Title: Proline rich coiled-coil 2B (PRRC2B), Sus scrofa

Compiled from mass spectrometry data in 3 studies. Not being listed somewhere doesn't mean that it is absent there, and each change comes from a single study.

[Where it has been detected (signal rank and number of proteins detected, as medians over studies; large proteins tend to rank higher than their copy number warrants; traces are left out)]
- anterior pituitary cells	rank 2800 of 6400 (1 study)
- pancreas	rank 3100 of 6900 (1 study)
- pancreatic ductal organoids	rank 4900 of 8300 (1 study)